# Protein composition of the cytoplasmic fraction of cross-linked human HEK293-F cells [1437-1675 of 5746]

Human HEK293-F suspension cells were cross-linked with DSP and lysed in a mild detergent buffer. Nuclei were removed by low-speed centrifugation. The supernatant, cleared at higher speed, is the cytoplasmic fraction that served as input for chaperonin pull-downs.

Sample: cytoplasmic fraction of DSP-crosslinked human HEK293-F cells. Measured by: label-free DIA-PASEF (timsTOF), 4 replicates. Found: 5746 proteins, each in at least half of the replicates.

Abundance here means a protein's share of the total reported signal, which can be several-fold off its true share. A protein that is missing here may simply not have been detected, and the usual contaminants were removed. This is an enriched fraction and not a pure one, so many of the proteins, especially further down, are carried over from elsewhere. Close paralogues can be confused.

1437. BAG2 – BAG family molecular chaperone regulator 2 [O95816]: 98 ppm
1438. NUDT3 – Diphosphoinositol polyphosphate phosphohydrolase 1 [O95989]: 98 ppm, usual location: cytoplasm and nucleus
1439. PANK4 – 4'-phosphopantetheine phosphatase [Q9NVE7]: 98 ppm, usual location: cytoplasm
1440. MTHFS – 5-formyltetrahydrofolate cyclo-ligase [P49914]: 98 ppm, usual location: cytoplasm
1441. SRSF11 – Serine/arginine-rich splicing factor 11 [Q05519]: 97 ppm, usual location: nucleus
1442. STRN – Striatin [O43815]: 97 ppm, usual location: cytoplasm and membrane
1443. CMBL – Carboxymethylenebutenolidase homolog [Q96DG6]: 97 ppm, usual location: cytoplasm and cytosol
1444. LLGL1 – Lethal(2) giant larvae protein homolog 1 [Q15334]: 97 ppm, usual location: early endosome membrane and Golgi
1445. NFS1 – Cysteine desulfurase [Q9Y697]: 97 ppm, usual location: mitochondrion and cytoplasm
1446. MCMBP – Mini-chromosome maintenance complex-binding protein [Q9BTE3]: 97 ppm, usual location: nucleus
1447. ITGB1 – Integrin beta-1 [P05556]: 97 ppm, usual location: cell membrane and cell projection
1448. PRKAR1A – cAMP-dependent protein kinase type I-alpha regulatory subunit [P10644]: 97 ppm, usual location: cell membrane
1449. CD276 – CD276 antigen [Q5ZPR3]: 97 ppm, usual location: membrane
1450. GALM – Galactose mutarotase [Q96C23]: 97 ppm, usual location: cytoplasm
1451. PCYT1A – choline-phosphate cytidylyltransferase [C9JEJ2]: 97 ppm
1452. SRSF5 – Serine/arginine-rich splicing factor 5 [Q13243]: 97 ppm, usual location: nucleus
1453. PCYOX1 – Prenylcysteine oxidase 1 [Q9UHG3]: 97 ppm, usual location: lysosome
1454. HECTD1 – E3 ubiquitin-protein ligase HECTD1 [Q9ULT8]: 97 ppm
1455. AARSD1 – Alanyl-tRNA editing protein Aarsd1 [Q9BTE6]: 97 ppm, usual location: cytoplasm
1456. PRMT3 – Protein arginine N-methyltransferase 3 [O60678]: 97 ppm, usual location: cytoplasm and cytosol
1457. ARMT1 – Damage-control phosphatase ARMT1 [Q9H993]: 97 ppm
1458. COPS7A – COP9 signalosome complex subunit 7a [Q9UBW8]: 97 ppm, usual location: cytoplasm and nucleus
1459. LYPLAL1 – Lysophospholipase-like protein 1 [Q5VWZ2]: 96 ppm, usual location: cytoplasm and cytosol
1460. UBE2Z – Ubiquitin-conjugating enzyme E2 Z [Q9H832]: 96 ppm, usual location: cytoplasm and nucleus
1461. MTHFD1L – Monofunctional C1-tetrahydrofolate synthase, mitochondrial [Q6UB35]: 96 ppm, usual location: mitochondrion
1462. GTPBP1 – GTP-binding protein 1 [O00178]: 96 ppm, usual location: cytoplasm
1463. SUCLG2 – Succinate--CoA ligase [GDP-forming] subunit beta, mitochondrial [Q96I99]: 96 ppm, usual location: mitochondrion
1464. CLUH – Clustered mitochondria protein homolog [A0A494C0R8]: 96 ppm
1465. ZC3H15 – Zinc finger CCCH domain-containing protein 15 [Q8WU90]: 96 ppm, usual location: cytoplasm and nucleus
1466. SDSL – Serine dehydratase-like [Q96GA7]: 96 ppm
1467. SCAMP1 – Secretory carrier-associated membrane protein 1 [O15126]: 95 ppm, usual location: Golgi and recycling endosome membrane
1468. GNS – N-acetylglucosamine-6-sulfatase [P15586]: 95 ppm, usual location: lysosome
1469. FUCA1 – Tissue alpha-L-fucosidase [P04066]: 95 ppm, usual location: lysosome
1470. PRRC2C – Proline rich coiled-coil 2C [E7EPN9]: 95 ppm
1471. LRBA – Lipopolysaccharide-responsive and beige-like anchor protein [A0A494C1L5]: 95 ppm
1472. PPME1 – Protein phosphatase methylesterase 1 [Q9Y570]: 95 ppm
1473. ARHGAP1 – Rho GTPase-activating protein 1 [Q07960]: 95 ppm, usual location: cytoplasm
1474. XPOT – Exportin-T [O43592]: 95 ppm, usual location: nucleus and cytoplasm
1475. GFUS – GDP-L-fucose synthase [Q13630]: 95 ppm
1476. ECI2 – Enoyl-CoA delta isomerase 2 [O75521]: 95 ppm, usual location: mitochondrion and peroxisome
1477. NUDT16 – U8 snoRNA-decapping enzyme [Q96DE0]: 95 ppm, usual location: nucleus and nucleoplasm
1478. LZIC – Protein LZIC [Q8WZA0]: 95 ppm
1479. SYPL1 – Synaptophysin-like protein 1 [Q16563]: 94 ppm, usual location: cytoplasmic vesicle membrane and melanosome
1480. SF3B1 – Splicing factor 3B subunit 1 [O75533]: 94 ppm, usual location: nucleus
1481. GGA1 – ADP-ribosylation factor-binding protein GGA1 [Q9UJY5]: 94 ppm, usual location: Golgi and endosome membrane
1482. DPM1 – Dolichol-phosphate mannosyltransferase subunit 1 [O60762]: 94 ppm, usual location: endoplasmic reticulum
1483. SEPTIN8 – Septin-8 [Q92599]: 94 ppm, usual location: cytoplasm and cytoskeleton
1484. SNX4 – Sorting nexin-4 [O95219]: 94 ppm, usual location: early endosome membrane
1485. GUK1 – Guanylate kinase [B1ANG9]: 94 ppm
1486. LRPAP1 – Alpha-2-macroglobulin receptor-associated protein [P30533]: 94 ppm, usual location: rough endoplasmic reticulum lumen and endoplasmic reticulum
1487. STAT1 – Signal transducer and activator of transcription 1-alpha/beta [P42224]: 94 ppm, usual location: cytoplasm and nucleus
1488. AAMP – Angio-associated migratory cell protein [Q13685]: 94 ppm, usual location: cell membrane and cytoplasm
1489. AFDN – Afadin [H0Y8U8]: 94 ppm
1490. RABGGTA – Geranylgeranyl transferase type-2 subunit alpha [Q92696]: 94 ppm
1491. PLS1 – Plastin-1 [Q14651]: 94 ppm, usual location: cytoplasm and cell projection
1492. ENSA – Alpha-endosulfine [O43768]: 94 ppm, usual location: cytoplasm
1493. PICALM – Phosphatidylinositol-binding clathrin assembly protein [Q13492]: 94 ppm, usual location: cell membrane and membrane
1494. CCT6B – T-complex protein 1 subunit zeta-2 [Q92526]: 94 ppm, seen in 3 of 4, usual location: cytoplasm
1495. RAB32 – Ras-related protein Rab-32 [Q13637]: 94 ppm, usual location: mitochondrion and cytoplasmic vesicle
1496. SNU13 – NHP2-like protein 1 [P55769]: 94 ppm, usual location: nucleus and nucleolus
1497. RETREG3 – Reticulophagy regulator 3 [Q86VR2]: 93 ppm, usual location: endoplasmic reticulum
1498. ASCC3 – Activating signal cointegrator 1 complex subunit 3 [Q8N3C0]: 93 ppm, usual location: nucleus and cytoplasm
1499. GATD3 – Glutamine amidotransferase-like class 1 domain-containing protein 3, mitochondrial [P0DPI2]: 93 ppm, usual location: mitochondrion
1500. MRPS23 – Small ribosomal subunit protein mS23 [Q9Y3D9]: 93 ppm, usual location: mitochondrion
1501. CDK2 – Cyclin-dependent kinase 2 [P24941]: 93 ppm, usual location: cytoplasm and cytoskeleton
1502. SMARCC1 – SWI/SNF complex subunit SMARCC1 [Q92922]: 93 ppm, usual location: nucleus and cytoplasm
1503. POLR2E – DNA-directed RNA polymerases I, II, and III subunit RPABC1 [P19388]: 93 ppm, usual location: nucleus and nucleolus
1504. MOB1B – MOB kinase activator 1B [Q7L9L4]: 93 ppm, usual location: cytoplasm and nucleus
1505. NDUFAF3 – NADH dehydrogenase [ubiquinone] 1 alpha subcomplex assembly factor 3 [Q9BU61]: 93 ppm, usual location: nucleus and mitochondrion
1506. PRKCA – Protein kinase C alpha type [P17252]: 93 ppm, usual location: cytoplasm and cell membrane
1507. PIGT – Phosphatidylinositol glycan anchor biosynthesis class T [A0A1W2PNP0]: 93 ppm
1508. PANK2 – Pantothenate kinase 2, mitochondrial [Q9BZ23]: 93 ppm, usual location: mitochondrion and nucleus
1509. COTL1 – Coactosin-like protein [Q14019]: 92 ppm, usual location: cytoplasm and cytoskeleton
1510. NRBP1 – Nuclear receptor-binding protein [Q9UHY1]: 92 ppm, usual location: cytoplasm and cell cortex
1511. SRSF7 – Serine/arginine-rich splicing factor 7 [Q16629]: 92 ppm, usual location: nucleus and cytoplasm
1512. QPRT – Nicotinate-nucleotide pyrophosphorylase [carboxylating] [Q15274]: 92 ppm
1513. LETM1 – Mitochondrial proton/calcium exchanger protein [O95202]: 92 ppm, usual location: mitochondrion
1514. GMPR2 – GMP reductase 2 [Q9P2T1]: 92 ppm
1515. TSPAN6 – Tetraspanin-6 [O43657]: 92 ppm, usual location: membrane
1516. SSU72 – RNA polymerase II subunit A C-terminal domain phosphatase SSU72 [Q9NP77]: 92 ppm, usual location: nucleus and cytoplasm
1517. MTAP – S-methyl-5'-thioadenosine phosphorylase [Q13126]: 91 ppm, usual location: cytoplasm and nucleus
1518. CAP2 – Adenylyl cyclase-associated protein 2 [P40123]: 91 ppm, usual location: cell membrane
1519. RPE – Ribulose-phosphate 3-epimerase [Q96AT9]: 91 ppm
1520. PIR – Pirin [O00625]: 91 ppm, usual location: nucleus and cytoplasm
1521. NUDT21 – Cleavage and polyadenylation specificity factor subunit 5 [O43809]: 91 ppm, usual location: nucleus and cytoplasm
1522. CLASP2 – CLIP-associating protein 1 [A0A804HJG7]: 91 ppm
1523. OSBPL11 – Oxysterol-binding protein-related protein 11 [Q9BXB4]: 91 ppm, usual location: late endosome membrane and Golgi
1524. SLC25A11 – Mitochondrial 2-oxoglutarate/malate carrier protein [Q02978]: 91 ppm, usual location: mitochondrion
1525. FLOT1 – Flotillin-1 [O75955]: 91 ppm, usual location: cell membrane and endosome
1526. PCYT2 – Ethanolamine-phosphate cytidylyltransferase [Q99447]: 91 ppm
1527. PBK – Lymphokine-activated killer T-cell-originated protein kinase [Q96KB5]: 91 ppm
1528. CD2BP2 – CD2 antigen cytoplasmic tail-binding protein 2 [O95400]: 91 ppm, usual location: cytoplasm and nucleus
1529. SELENOF – Selenoprotein F [O60613]: 91 ppm, usual location: endoplasmic reticulum
1530. MVD – Diphosphomevalonate decarboxylase [P53602]: 91 ppm, usual location: cytoplasm
1531. PKN2 – Serine/threonine-protein kinase N2 [Q16513]: 90 ppm, usual location: cytoplasm and nucleus
1532. CNOT1 – CCR4-NOT transcription complex subunit 1 [A5YKK6]: 90 ppm, usual location: cytoplasm and p-body
1533. CSNK2B – Casein kinase II subunit beta [P67870]: 90 ppm, usual location: nucleus
1534. SCPEP1 – Retinoid-inducible serine carboxypeptidase [Q9HB40]: 90 ppm, usual location: secreted
1535. CARNMT1 – Carnosine N-methyltransferase [Q8N4J0]: 90 ppm, usual location: cytoplasm and cytosol
1536. POGLUT3 – Protein O-glucosyltransferase 3 [Q7Z4H8]: 90 ppm, usual location: endoplasmic reticulum
1537. PLAA – Phospholipase A-2-activating protein [Q9Y263]: 90 ppm, usual location: nucleus and cytoplasm
1538. P4HA1 – Prolyl 4-hydroxylase subunit alpha-1 [P13674]: 90 ppm, usual location: endoplasmic reticulum
1539. UGDH – UDP-glucose 6-dehydrogenase [O60701]: 90 ppm
1540. TMEM263 – Transmembrane protein 263 [Q8WUH6]: 90 ppm, usual location: membrane
1541. POLD2 – DNA polymerase delta subunit 2 [P49005]: 90 ppm, usual location: nucleus
1542. ACSL1 – Long-chain-fatty-acid--CoA ligase 1 [P33121]: 89 ppm, usual location: mitochondrion and peroxisome
1543. ATXN2L – Ataxin-2-like protein [Q8WWM7]: 89 ppm, usual location: membrane and cytoplasm
1544. ECHDC1 – Ethylmalonyl-CoA decarboxylase [Q9NTX5]: 89 ppm, usual location: cytoplasm and cytosol
1545. TXNL1 – Thioredoxin-like protein 1 [O43396]: 89 ppm, usual location: cytoplasm and nucleus
1546. DHPS – Deoxyhypusine synthase [P49366]: 89 ppm
1547. RAB5B – Ras-related protein Rab-5B [P61020]: 89 ppm, usual location: cell membrane and early endosome membrane
1548. RPRD1B – Regulation of nuclear pre-mRNA domain-containing protein 1B [Q9NQG5]: 89 ppm, usual location: nucleus
1549. SRPRA – Signal recognition particle receptor subunit alpha [P08240]: 88 ppm, usual location: endoplasmic reticulum
1550. BOLA2 – BolA-like protein 2 [Q9H3K6]: 88 ppm, usual location: cytoplasm and nucleus
1551. RRBP1 – Ribosome-binding protein 1 [Q9P2E9]: 88 ppm, usual location: endoplasmic reticulum
1552. RELA – Transcription factor p65 [Q04206]: 88 ppm, usual location: nucleus and cytoplasm
1553. RIDA – 2-iminobutanoate/2-iminopropanoate deaminase [P52758]: 88 ppm, usual location: cytoplasm and nucleus
1554. LIMA1 – LIM domain and actin-binding protein 1 [Q9UHB6]: 88 ppm, usual location: cytoplasm and cell junction
1555. EIF2B5 – Translation initiation factor eIF2B subunit epsilon [Q13144]: 88 ppm, usual location: cytoplasm and cytosol
1556. NUDT1 – Oxidized purine nucleoside triphosphate hydrolase [P36639]: 88 ppm, usual location: cytoplasm and cytosol
1557. PRKAG1 – 5'-AMP-activated protein kinase subunit gamma-1 [P54619]: 88 ppm
1558. KIFBP – KIF-binding protein [Q96EK5]: 88 ppm, usual location: cytoplasm and cytoskeleton
1559. LBR – Delta(14)-sterol reductase LBR [Q14739]: 88 ppm, usual location: nucleus and endoplasmic reticulum
1560. SURF4 – Surfeit locus protein 4 [O15260]: 88 ppm, usual location: endoplasmic reticulum and Golgi
1561. AVL9 – Late secretory pathway protein AVL9 homolog [Q8NBF6]: 88 ppm, usual location: recycling endosome and membrane
1562. NIT1 – Deaminated glutathione amidase [Q86X76]: 88 ppm, usual location: mitochondrion and cytoplasm
1563. ZNRD2 – Zinc ribbon domain containing 2 [H0YEB6]: 88 ppm
1564. C11orf98 – Uncharacterized protein C11orf98 [E9PRG8]: 87 ppm
1565. REXO2 – Oligoribonuclease, mitochondrial [Q9Y3B8]: 87 ppm, usual location: mitochondrion and cytoplasm
1566. RAB13 – Ras-related protein Rab-13 [P51153]: 87 ppm, usual location: cell membrane and cytoplasmic vesicle membrane
1567. CAB39 – Calcium-binding protein 39 [Q9Y376]: 87 ppm, usual location: cytoplasm
1568. STRBP – Spermatid perinuclear RNA-binding protein [Q96SI9]: 87 ppm, usual location: cytoplasm
1569. NUCKS1 – Nuclear ubiquitous casein and cyclin-dependent kinase substrate 1 [Q9H1E3]: 87 ppm, usual location: nucleus and chromosome
1570. ZFYVE19 – Abscission/NoCut checkpoint regulator [Q96K21]: 87 ppm, usual location: cytoplasm and cytoskeleton
1571. CTBP1 – C-terminal-binding protein 1 [Q13363]: 87 ppm, usual location: cytoplasm and nucleus
1572. RDH11 – Retinol dehydrogenase 11 [Q8TC12]: 87 ppm, usual location: endoplasmic reticulum
1573. BRI3BP – BRI3-binding protein [Q8WY22]: 87 ppm, usual location: mitochondrion
1574. STRN4 – Striatin-4 [Q9NRL3]: 86 ppm, usual location: cytoplasm
1575. NDRG1 – Protein NDRG1 [Q92597]: 86 ppm, usual location: cytoplasm and cytosol
1576. DNMT1 – DNA (cytosine-5)-methyltransferase 1 [P26358]: 86 ppm, usual location: nucleus
1577. DNAJC21 – DnaJ homolog subfamily C member 21 [Q5F1R6]: 86 ppm, usual location: cytoplasm and nucleus
1578. EXOSC9 – Exosome complex component RRP45 [Q06265]: 86 ppm, usual location: cytoplasm and nucleus
1579. ARFGAP2 – ADP-ribosylation factor GTPase-activating protein 2 [Q8N6H7]: 86 ppm, usual location: cytoplasm and Golgi
1580. FBL – rRNA 2'-O-methyltransferase fibrillarin [P22087]: 86 ppm, usual location: nucleus and nucleolus
1581. METAP1 – Methionine aminopeptidase 1 [P53582]: 86 ppm, usual location: cytoplasm
1582. HIBCH – 3-hydroxyisobutyryl-CoA hydrolase, mitochondrial [Q6NVY1]: 85 ppm, usual location: mitochondrion
1583. FAM50A – Protein FAM50A [Q14320]: 85 ppm, usual location: nucleus
1584. OSGEP – tRNA N6-adenosine threonylcarbamoyltransferase [Q9NPF4]: 85 ppm, usual location: cytoplasm and nucleus
1585. CLPTM1L – Lipid scramblase CLPTM1L [Q96KA5]: 85 ppm, usual location: endoplasmic reticulum
1586. EDC4 – Enhancer of mRNA-decapping protein 4 [Q6P2E9]: 85 ppm, usual location: cytoplasm and p-body
1587. CA2 – Carbonic anhydrase 2 [P00918]: 85 ppm, usual location: cytoplasm and cell membrane
1588. PTBP2 – Polypyrimidine tract-binding protein 2 [Q9UKA9]: 85 ppm, usual location: nucleus
1589. E5RI56 – S-phase kinase-associated protein 1: 85 ppm
1590. STRN3 – Striatin-3 [Q13033]: 85 ppm, usual location: cytoplasm and membrane
1591. NUDCD2 – NudC domain-containing protein 2 [Q8WVJ2]: 84 ppm, usual location: chromosome and centromere
1592. TMEM43 – Transmembrane protein 43 [Q9BTV4]: 84 ppm, usual location: endoplasmic reticulum and nucleus
1593. ENPP4 – Bis(5'-adenosyl)-triphosphatase ENPP4 [Q9Y6X5]: 84 ppm, usual location: cell membrane
1594. TAF15 – TATA-binding protein-associated factor 2N [Q92804]: 84 ppm, usual location: nucleus and cytoplasm
1595. SH3BGRL3 – SH3 domain-binding glutamic acid-rich-like protein 3 [Q9H299]: 84 ppm, usual location: cytoplasm and cytosol
1596. NXN – Nucleoredoxin [Q6DKJ4]: 84 ppm, usual location: cytoplasm and cytosol
1597. NEK9 – Serine/threonine-protein kinase Nek9 [Q8TD19]: 84 ppm, usual location: cytoplasm and nucleus
1598. PITRM1 – Presequence protease, mitochondrial [Q5JRX3]: 84 ppm, usual location: mitochondrion
1599. DDAH2 – Putative hydrolase DDAH2 [O95865]: 84 ppm, usual location: cytoplasm and mitochondrion
1600. SNCA – Alpha-synuclein [P37840]: 84 ppm, usual location: cytoplasm and membrane
1601. FAM98B – Protein FAM98B [Q52LJ0]: 84 ppm, usual location: nucleus and cytoplasm
1602. RALA – Ras-related protein Ral-A [P11233]: 84 ppm, usual location: cell membrane and cleavage furrow
1603. MRPS34 – Small ribosomal subunit protein mS34 [P82930]: 84 ppm, usual location: mitochondrion
1604. CLINT1 – Clathrin interactor 1 [Q14677]: 84 ppm, usual location: cytoplasm and perinuclear region
1605. RBM4 – RNA-binding protein 4 [Q9BWF3]: 84 ppm, usual location: nucleus and nucleolus
1606. ATP5F1D – ATP synthase F(1) complex subunit delta, mitochondrial [P30049]: 84 ppm, usual location: mitochondrion
1607. MAPRE3 – Microtubule-associated protein RP/EB family member 3 [Q9UPY8]: 84 ppm, usual location: cytoplasm and cytoskeleton
1608. SGTA – Small glutamine-rich tetratricopeptide repeat-containing protein alpha [O43765]: 84 ppm, usual location: cytoplasm and nucleus
1609. CHMP1A – Charged multivesicular body protein 1a [Q9HD42]: 83 ppm, usual location: cytoplasm and endosome membrane
1610. GNE – Bifunctional UDP-N-acetylglucosamine 2-epimerase/N-acetylmannosamine kinase [Q9Y223]: 83 ppm, usual location: cytoplasm and cytosol
1611. RIC8A – Chaperone Ric-8A [Q9NPQ8]: 83 ppm, usual location: cytoplasm and cell cortex
1612. CTNNBL1 – Beta-catenin-like protein 1 [Q8WYA6]: 83 ppm, usual location: nucleus and cytoplasm
1613. AAAS – Aladin [Q9NRG9]: 83 ppm, usual location: nucleus and nuclear pore complex
1614. LMCD1 – LIM and cysteine-rich domains protein 1 [Q9NZU5]: 83 ppm, usual location: cytoplasm and nucleus
1615. GCAT – 2-amino-3-ketobutyrate coenzyme A ligase, mitochondrial [O75600]: 83 ppm, usual location: mitochondrion and nucleus
1616. PAK1 – Serine/threonine-protein kinase PAK 1 [Q13153]: 83 ppm, usual location: cytoplasm and cell junction
1617. ECPAS – Proteasome adapter and scaffold protein ECM29 [Q5VYK3]: 83 ppm, usual location: endoplasmic reticulum and endosome
1618. OTUD6B – Deubiquitinase OTUD6B [Q8N6M0]: 83 ppm
1619. HIRIP3 – HIRA-interacting protein 3 [Q9BW71]: 83 ppm, usual location: nucleus
1620. A0A8I5KWQ7 – Krev interaction trapped protein 1: 83 ppm
1621. IST1 – IST1 homolog [P53990]: 83 ppm, usual location: cytoplasmic vesicle and cytoplasm
1622. CLPTM1 – Putative lipid scramblase CLPTM1 [O96005]: 83 ppm, usual location: membrane
1623. APIP – Methylthioribulose-1-phosphate dehydratase [Q96GX9]: 83 ppm, usual location: cytoplasm
1624. TRMT5 – tRNA (guanine(37)-N(1))-methyltransferase [Q32P41]: 82 ppm, usual location: mitochondrion and nucleus
1625. CASP7 – Caspase-7 [P55210]: 82 ppm, usual location: cytoplasm and cytosol
1626. SAAL1 – Protein SAAL1 [Q96ER3]: 82 ppm, usual location: nucleus
1627. CRK – Adapter molecule crk [P46108]: 82 ppm, usual location: cytoplasm and cell membrane
1628. CDK5RAP3 – CDK5 regulatory subunit-associated protein 3 [Q96JB5]: 82 ppm, usual location: endoplasmic reticulum and cytoplasm
1629. CLTCL1 – Clathrin heavy chain 2 [P53675]: 82 ppm, seen in 2 of 4, usual location: cytoplasmic vesicle membrane and membrane
1630. MRPS28 – Small ribosomal subunit protein bS1m [Q9Y2Q9]: 82 ppm, usual location: mitochondrion
1631. QTRT1 – Queuine tRNA-ribosyltransferase catalytic subunit 1 [Q9BXR0]: 82 ppm, usual location: cytoplasm and mitochondrion
1632. ROCK1 – Rho-associated protein kinase 1 [Q13464]: 82 ppm, usual location: cytoplasm and cytoskeleton
1633. SH3GLB2 – Endophilin-B2 [Q9NR46]: 82 ppm, usual location: cytoplasm
1634. NOMO1 – BOS complex subunit NOMO1 [Q15155]: 82 ppm, usual location: endoplasmic reticulum
1635. RABL6 – Rab-like protein 6 [Q3YEC7]: 81 ppm, usual location: cytoplasm and nucleus
1636. LIN7C – Protein lin-7 homolog C [Q9NUP9]: 81 ppm, usual location: cell membrane and basolateral cell membrane
1637. RIOK2 – Serine/threonine-protein kinase RIO2 [Q9BVS4]: 81 ppm, usual location: cytoplasm
1638. SUPT6H – Transcription elongation factor SPT6 [Q7KZ85]: 81 ppm, usual location: nucleus
1639. ATP6V1H – V-type proton ATPase subunit H [Q9UI12]: 81 ppm, usual location: cytoplasmic vesicle and clathrin-coated vesicle membrane
1640. EXOSC2 – Exosome complex component RRP4 [Q13868]: 81 ppm, usual location: cytoplasm and nucleus
1641. EIF4G3 – Eukaryotic translation initiation factor 4 gamma 3 [A0A8I5KT99]: 81 ppm
1642. RNASEH2A – Ribonuclease H2 subunit A [O75792]: 81 ppm, usual location: nucleus
1643. AKT1S1 – Proline-rich AKT1 substrate 1 [Q96B36]: 81 ppm, usual location: cytoplasm and cytosol
1644. UBE2B – Ubiquitin-conjugating enzyme E2 B [P63146]: 81 ppm, usual location: cell membrane and nucleus
1645. PEF1 – Peflin [Q9UBV8]: 81 ppm, usual location: cytoplasm and endoplasmic reticulum
1646. LGMN – Legumain [Q99538]: 81 ppm, usual location: lysosome
1647. DHCR24 – Delta(24)-sterol reductase [Q15392]: 81 ppm, usual location: endoplasmic reticulum and Golgi
1648. EXOSC5 – Exosome complex component RRP46 [Q9NQT4]: 81 ppm, usual location: nucleus and nucleolus
1649. KIF2A – Kinesin-like protein [A0A6Q8PFA6]: 80 ppm
1650. CHD4 – Chromodomain-helicase-DNA-binding protein 4 [A0A2U3TZM0]: 80 ppm
1651. ALDH1A2 – Retinal dehydrogenase 2 [O94788]: 80 ppm, usual location: cytoplasm
1652. TRMT1 – tRNA (guanine(26)-N(2))-dimethyltransferase [Q9NXH9]: 80 ppm, usual location: mitochondrion and nucleus
1653. LIMS1 – LIM and senescent cell antigen-like-containing domain protein 1 [P48059]: 80 ppm, usual location: cell junction and focal adhesion
1654. ATG4B – Cysteine protease ATG4B [Q9Y4P1]: 80 ppm, usual location: cytoplasm and cytosol
1655. RTRAF – RNA transcription, translation and transport factor protein [Q9Y224]: 80 ppm, usual location: nucleus and cytoplasm
1656. COASY – Bifunctional coenzyme A synthase [Q13057]: 80 ppm, usual location: cytoplasm and mitochondrion
1657. PRKACA – cAMP-dependent protein kinase catalytic subunit alpha [P17612]: 80 ppm, usual location: cytoplasm and cell membrane
1658. CAMK1 – Calcium/calmodulin-dependent protein kinase type 1 [Q14012]: 80 ppm, usual location: cytoplasm and nucleus
1659. UBLCP1 – Ubiquitin-like domain-containing CTD phosphatase 1 [Q8WVY7]: 79 ppm, usual location: nucleus
1660. CTNNA1 – Catenin alpha-1 [P35221]: 79 ppm, usual location: cytoplasm and cytoskeleton
1661. DHCR7 – 7-dehydrocholesterol reductase [Q9UBM7]: 79 ppm, usual location: endoplasmic reticulum
1662. PRPF31 – U4/U6 small nuclear ribonucleoprotein Prp31 [Q8WWY3]: 79 ppm, usual location: nucleus and cajal body
1663. ATXN2 – Ataxin-2 [Q99700]: 79 ppm, usual location: cytoplasm
1664. KRAS – KRAS proto-oncogene, GTPase [A0A8I5KQ21]: 79 ppm
1665. RPRD1A – Regulation of nuclear pre-mRNA domain-containing protein 1A [Q96P16]: 79 ppm, usual location: nucleus
1666. BRCC3 – Lys-63-specific deubiquitinase BRCC36 [P46736]: 79 ppm, usual location: nucleus and cytoplasm
1667. ARPC1A – Actin-related protein 2/3 complex subunit 1A [Q92747]: 79 ppm, usual location: cytoplasm and cytoskeleton
1668. HNRNPUL2 – Heterogeneous nuclear ribonucleoprotein U-like protein 2 [Q1KMD3]: 79 ppm, usual location: nucleus
1669. DIAPH2 – Protein diaphanous homolog 2 [O60879]: 79 ppm, usual location: cytoplasm and cytosol
1670. NT5C3B – 7-methylguanosine phosphate-specific 5'-nucleotidase [Q969T7]: 79 ppm, usual location: cytoplasm
1671. PPCS – Phosphopantothenate--cysteine ligase [Q9HAB8]: 79 ppm
1672. PCYOX1L – Prenylcysteine oxidase 1-like [Q8NBM8]: 79 ppm, usual location: secreted
1673. NDUFA13 – NADH dehydrogenase [ubiquinone] 1 alpha subcomplex subunit 13 [Q9P0J0]: 79 ppm, usual location: mitochondrion and nucleus
1674. RAP1B – Ras-related protein Rap-1b [P61224]: 78 ppm, usual location: cell membrane and cytoplasm
1675. SRRT – Serrate RNA effector molecule homolog [Q9BXP5]: 78 ppm, usual location: nucleus and nucleoplasm